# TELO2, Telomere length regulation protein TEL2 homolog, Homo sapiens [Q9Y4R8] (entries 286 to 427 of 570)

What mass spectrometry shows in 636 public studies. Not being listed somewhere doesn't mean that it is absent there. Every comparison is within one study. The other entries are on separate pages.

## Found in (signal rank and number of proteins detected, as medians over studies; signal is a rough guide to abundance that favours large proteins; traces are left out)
  foreskin fibroblasts [no. 3700 of 7200 (1 study)]
  cardiac endothelial cells [no. 4000 of 8400 (1 study)]
  pericytes (Homo sapiens with Human immunodeficiency virus 1 with Severe acute respiratory syndrome coronavirus 2) [no. 3500 of 6500 (1 study)]
  HFFF-TERT fibroblasts (Homo sapiens with human cytomegalovirus) [no. 3300 of 5800 (1 study)]
  RPE1 cells [no. 3000 of 4600 (3 studies, 1500 to 3000)]
  mesangial cells [no. 3600 of 6800 (1 study)]
  pelvis bone marrow [no. 3300 of 5500 (1 study)]
  HMy2.C1R cells [no. 3900 of 7700 (1 study)]
  liver endothelial cells [no. 4100 of 8400 (1 study)]
  ARPE-19 cells [no. 4000 of 8300 (1 study)]
  IMR-90 cells [no. 3800 of 7500 (1 study)]
  MEG-01 cells [no. 3800 of 7300 (2 studies, 2900 to 4700)]
  LM3 cells [no. 3200 of 5300 (1 study)]
  A-498 cells [no. 3800 of 7400 (1 study)]
  LS174T cells [no. 3400 of 6000 (1 study)]
  enteroids [no. 3600 of 6300 (1 study)]
  iPSC-derived neuronal cells [no. 3900 of 7600 (1 study)]
  143B cells [no. 3000 of 4500 (1 study)]
  LP-1 cells [no. 4000 of 8100 (1 study)]
  A431 cells [no. 4000 of 8000 (2 studies, 3300 to 4700)]
  mobilized peripheral blood CD34+ cells [no. 4100 of 8300 (1 study)]
  GP2d cells [no. 3500 of 6200 (1 study)]
  pericytes (Homo sapiens with Severe acute respiratory syndrome coronavirus 2) [no. 3700 of 6500 (1 study)]
  T-ALL cells [no. 4000 of 7500 (1 study)]
  OPM-2 cells [no. 4100 of 8100 (1 study)]
  differentiated neural progenitor cells [no. 3600 of 5900 (1 study)]
  synovial fibroblasts [no. 3600 of 6000 (1 study)]
  soleus muscle [no. 3600 of 5800 (1 study)]
  iPSC-derived dopaminergic neurons [no. 4400 of 8800 (1 study)]
  mesenchymal stem cells [no. 3900 of 6900 (2 studies, 3300 to 4400)]
  colon cancer cells [no. 3700 of 6100 (1 study)]
  HBEC3-KT cells [no. 3200 of 4600 (1 study)]
  LNCaP cells [no. 3800 of 6600 (3 studies, 3800 to 5100)]
  white matter [no. 3900 of 6900 (1 study)]
  CD8+ CAR-T cells [no. 3800 of 6400 (1 study)]
  CD4+ CAR-T cells [no. 3400 of 5100 (1 study)]
  Hs 578T cells [no. 3600 of 5600 (2 studies, 3500 to 3600)]
  monocyte-derived macrophages [no. 3600 of 5800 (2 studies, 3400 to 3800)]
  vertebra [no. 3600 of 5700 (1 study)]
  SEM cells [no. 4300 of 8100 (1 study)]
  HFFF-TERT fibroblasts (Homo sapiens with Human betaherpesvirus 5) [no. 4000 of 7000 (2 studies)]
  telencephalic organoids [no. 3700 of 5900 (1 study)]
  MM.1S cells [no. 3800 of 6400 (6 studies, 3000 to 4200)]
  leukemic stem/progenitor cells [no. 4200 of 7800 (1 study)]
  colon organoids [no. 4200 of 7500 (1 study)]
  2-cell embryo [no. 3800 of 6100 (1 study)]
  KM12L4a cells [no. 3600 of 5600 (1 study)]
  dermal fibroblasts [no. 3900 of 6400 (3 studies, 2900 to 4200)]
  cerebral organoids [no. 4000 of 6800 (3 studies, 2800 to 4800)]
  valve interstitial cells [no. 4300 of 7600 (1 study)]
  THP-1 macrophages (Homo sapiens with Vaccinia virus) [no. 4200 of 7200 (1 study)]
  CD4+ T cells [no. 4300 of 7700 (2 studies, 4100 to 4600)]
  BT-20 cells [no. 4500 of 8100 (1 study)]
  gastric cancer cell lines [no. 4300 of 7500 (1 study)]
  blastocyst [no. 3800 of 5800 (1 study)]
  A549-ACE2 cells [no. 3800 of 5700 (3 studies, 1800 to 3900)]
  iPSC-derived microglia [no. 4000 of 6500 (1 study)]
  bronchial epithelial cells [no. 3700 of 5500 (1 study)]
  fibroblasts (Homo sapiens with Human betaherpesvirus 5) [no. 4200 of 6900 (1 study)]
  MRC-5 cells (Homo sapiens with Simian adenovirus Y25 with Severe acute respiratory syndrome coronavirus 2) [no. 3900 of 5900 (1 study)]
  low-grade serous ovarian carcinoma cell lines [no. 3700 of 5500 (1 study)]
  glioblastoma cells [no. 4300 of 7200 (3 studies, 2000 to 4300)]
  intestinal epithelial cell monolayers [no. 3700 of 5500 (1 study)]
  JHOC-5 cells [no. 4200 of 6900 (2 studies, 3500 to 4900)]
  DKFZ-BT66 cells [no. 3800 of 5700 (1 study)]
  bronchial epithelial cells (Homo sapiens with Severe acute respiratory syndrome-related coronavirus) [no. 3700 of 5400 (1 study)]
  fibroblasts (Homo sapiens with human cytomegalovirus) [no. 4200 of 6600 (1 study)]
  THP-1 macrophages [no. 4300 of 7100 (1 study)]
  NCI-H660 cells [no. 5000 of 9500 (1 study)]
  retinal pigment epithelium [no. 4400 of 7100 (1 study)]
  renal proximal tubular epithelial cells (Homo sapiens with BK polyomavirus) [no. 4500 of 7500 (1 study)]
  exocrine pancreas parenchyma [no. 4000 of 5900 (1 study)]
  lung [no. 5200 of 9800 (2 studies, 3800 to 6600)]
  colorectal tumor [no. 4700 of 8000 (2 studies, 3700 to 5700)]
  HFF-1 cells [no. 4500 of 7200 (2 studies, 3700 to 5200)]
  iPSC-derived endothelial cells [no. 4300 of 6700 (1 study)]
  renal proximal tubular epithelial cells [no. 4600 of 7500 (1 study)]
  DAOY cells [no. 4500 of 7000 (1 study)]
  skin organoid epidermis [no. 4500 of 7100 (1 study)]
  EBC-1 cells [no. 4500 of 7100 (1 study)]
  cardiac organoids [no. 4300 of 6600 (1 study)]
  ovarian tumor [no. 4700 of 7700 (2 studies, 4300 to 5100)]
  midbrain organoids [no. 4300 of 6300 (1 study)]
  prostate cancer organoids [no. 4500 of 7100 (1 study)]
  urothelial cells (Homo sapiens with BK polyomavirus) [no. 4700 of 7500 (1 study)]
  iPSC-derived retinal pigment epithelium [no. 4700 of 7600 (1 study)]
  urothelial cells [no. 4800 of 7500 (1 study)]
  OV231 cells [no. 4800 of 7200 (1 study)]
  endothelial colony forming cells [no. 5200 of 8300 (1 study)]
  liver metastasis [no. 4800 of 7000 (1 study)]
  prefrontal cortex [no. 5300 of 8500 (1 study)]
  synovial membrane [no. 4800 of 7000 (1 study)]
  iPSC-derived macrophages [no. 5800 of 9100 (1 study)]

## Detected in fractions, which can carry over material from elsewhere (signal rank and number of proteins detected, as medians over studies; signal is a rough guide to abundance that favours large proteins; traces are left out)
  SHEP21N cells, membranes [no. 290 of 3200 (1 study)]
  T128 cells, cell surface [no. 620 of 2800 (1 study)]
  HEK293 cells, cytosol [no. 800 of 3500 (1 study)]
  HEK293 cells, polysome fractions 9-10 [no. 860 of 2900 (1 study)]
  H1299 cells, nuclear inclusions [no. 1000 of 3300 (1 study)]
  IMR-90 cells, insoluble fraction [no. 2100 of 7300 (1 study)]

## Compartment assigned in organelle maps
  cytosol [NCI-H1975 cells, NCI-H2009 cells, NCI-H727 cells, HEK293 cells]
  cytosol, including cytoskeleton [HCC827 cells, MCF7 cells]

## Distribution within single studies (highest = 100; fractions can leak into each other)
  RKO cells 100, induced pluripotent stem cells 79, HT-29 cells 36
  ML-2 cells 100, KG-1 cells 91, THP-1 cells 89, PL-21 cells 87, down to MM1 cells 38
  SK-MEL-1 cells 100, A375 cells 97, SK-MEL-3 cells 85, SH-4 cells 62, down to G-361 cells 46
  HLE cells 100, PH5CH hepatocytes 99, Hep3B cells 89, HLF cells 81, down to PLC/PRF/5 cells 26
  MIA PaCa-2 cells 100, SW1990 cells 49, AsPC-1 cells 48, HPAC cells 37, down to PANC-1 cells 15
  PH5CM-LTb1 cells 100, PH5CH-LTm cells 98, HLE cells 98, PH5CH cells 96, down to PLC/PRF/5 cells 25
  fractions of neural stem cells: cytosol 100, whole 76, nucleus 17
  K562 cells 100, NOMO-1 cells 96, MOLM-16 cells 18
  fractions of HEK293T cells: whole 100, microsomes 62, REEP5-positive ER membrane vesicles 57
  fractions of HEK293T cells: whole 100, microsomes 58, SEC61b-positive ER membrane vesicles 40

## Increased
  adrenocortical tumour vs normal adrenal tissue — adrenal gland tissue from children — 1.6x (n=32)
  EBV infection (2 days) vs uninfected — primary B cells isolated from human peripheral blood and cultured — 2.2x (n=3)
  EBV infection (4 days) vs uninfected — primary B cells isolated from human peripheral blood and cultured — 2.2x (n=3)
  EBV infection (7 days) vs uninfected — primary B cells isolated from human peripheral blood and cultured — 1.9x (n=3)
  EBV infection (14 days) vs uninfected — primary B cells isolated from human peripheral blood and cultured — 1.7x (n=3)
  EBV infection (28 days) vs uninfected — primary B cells isolated from human peripheral blood and cultured — 1.6x (n=3)
  alpha variant SARS-CoV-2 (7 days) vs not infected — human Calu-3 lung adenocarcinoma cells — 1.3x (n=3)
  colon tumour vs non-tumour mucosa — extracellular vesicles isolated from the interstitium of human colon tissue — 2.6x (n=10)
  heat shock vs control — crude chromatin fraction of human HEK293 cells — 4x (n=3)
  heat shock followed by recovery vs control — crude chromatin fraction of human HEK293 cells — 3.5x (n=3)
  MG132 vs untreated, in wild type — mitochondria isolated from human HEK293 cells — 20x (n=3)
  HCMV infection (72 h) vs mock, in wild-type cells — human HFF-1 foreskin fibroblasts — 1.5x (n=4)
  25 µM mitragynine (24 h) vs DMSO vehicle — human HT-29 colorectal adenocarcinoma cells — 1.8x (n=5)
  50 µM mitragynine (24 h) vs DMSO vehicle — human HT-29 colorectal adenocarcinoma cells — 2.3x (n=5)
  iPSC 201B7 vs parental dermal fibroblasts — human induced pluripotent stem cells 201B7 vs human dermal fibroblasts HDF1388 in culture — 2.5x (n=3)
  chronic BRAF-inhibitor resistant vs parental, both DMSO-treated — human K029A melanoma cells — 1.4x (n=3)
  CL1-5 cell line vs CL1-0 cell line — membrane proteins from human lung adenocarcinoma cell lines — 2.2x (n=3)
  stimulation (anti-CD3/CD28, IL-12, IL-18, 18 h) vs IL-2 only — IL-2 expanded human MAIT cells isolated from blood and cultured — 1.5x (n=4)
  CAF-induced MDSC vs immature dendritic cells — monocyte-derived myeloid cells from healthy human blood donors — quantified only in CAF-induced MDSC (n=3)
  48 h after enzymatic dissociation vs undissociated monolayer — human induced pluripotent stem cell-derived retinal pigment epithelium monolayers — 1.4x (n=3)

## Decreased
  6 Gy irradiation (48 h) vs untreated, in PBRM1 knockout cells — human 1BR3-hTERT immortalized fibroblasts — 2x (n=2)
  RTCB knockout vs non-targeting control, both pre-treated with interferon alpha — human A549 lung adenocarcinoma cells pre-treated with interferon alpha — 1.6x (n=4)
  24 h after induction vs uninduced, both DMSO vehicle — chromatin fraction of human BLaER1 cells — 2.1x (n=3)
  cortical organoids (IDMA medium) vs undifferentiated iPSCs — 10-week cortical organoids differentiated from human induced pluripotent stem cells vs human induced pluripotent stem cells (UCLiOO017-A-1 line) — 3.1x (n=3)
  cortical organoids (BrainPhys medium) vs undifferentiated iPSCs — 10-week cortical organoids differentiated from human induced pluripotent stem cells vs human induced pluripotent stem cells (UCLiOO017-A-1 line) — 2.9x (n=3)
  17-AAG vs DMSO, in wild-type cells — human cultured cell line — 1.8x (n=3)
  embryoid body differentiation vs undifferentiated stem cells — embryoid bodies differentiated from human H9 embryonic stem cells vs human H9 embryonic stem cells — 1.3x (n=3)
  embryoid body differentiation vs undifferentiated stem cells — embryoid bodies differentiated from human HS980 embryonic stem cells vs human HS980 embryonic stem cells — 1.6x (n=3)
  doxycycline-induced EWSR1-FLI1 knockdown vs untreated — human EW-22 Ewing sarcoma cells with doxycycline-inducible EWSR1-FLI1 shRNA — 1.6x (n=3)
  gefitinib-resistant HCC827/GR vs parental HCC827 — human HCC827 lung adenocarcinoma cells — 2.7x (n=3)
  20 µM berberine vs DMSO control — human HCT116 colon cancer cells — 2.3x (n=3, technical repeats)